CG7701, Uncharacterized protein, isoform C, Drosophila melanogaster

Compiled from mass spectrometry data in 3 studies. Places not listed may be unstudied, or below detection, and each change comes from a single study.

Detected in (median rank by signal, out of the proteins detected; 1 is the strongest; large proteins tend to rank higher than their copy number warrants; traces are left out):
- testis [no. 2600 of 5700 (1 study)]

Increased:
- indirect flight muscles of adult Drosophila melanogaster | salm knockdown vs wild type | 1.9× (n=2)
- Drosophila S2R+ cells | Fl(2)d knockdown vs lacZ control knockdown | 1.7× (n=4)

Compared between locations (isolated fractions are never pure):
- Drosophila melanogaster | jump muscle vs flight muscle | 12× higher (n=2)